CELE_Y87G2A.13, Lysosomal cobalamin transporter, Caenorhabditis elegans

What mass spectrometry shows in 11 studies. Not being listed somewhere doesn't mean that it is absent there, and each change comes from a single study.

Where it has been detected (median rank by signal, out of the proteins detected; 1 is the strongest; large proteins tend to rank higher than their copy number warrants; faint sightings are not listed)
young adult | rank 1000 of 5400 (1 study)
whole organism | rank 2000 of 5300 (1 study)
whole body | rank 2700 of 5100 (4 studies, 1900 to 3300)
whole animal | rank 3500 of 5500 (2 studies, 2900 to 4200)

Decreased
whole L1 larvae of Caenorhabditis elegans (wild type N2) | UV-B (60 mJ/cm2, 6 h) vs mock treatment | 1.9-fold (n=5)
whole L1 larvae of Caenorhabditis elegans lin-52(n771) mutants | UV-B (60 mJ/cm2, 6 h) vs mock treatment | 1.8-fold (n=5)
insoluble protein aggregates from Caenorhabditis elegans | day 6 vs day 0, wild type | 1.6-fold (n=3)
whole adult C. elegans worms | day 5 vs day 1 of adulthood, wild type | 2.2-fold (n=4)

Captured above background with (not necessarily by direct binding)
streptavidin pull-downs of biotinylated proteins from whole L4/young adult Caenorhabditis elegans MP3 strain | SUTU-7::TurboID pull-down in maco-1 mutant vs SEC-61.B TurboID control | 2.1-fold (n=3)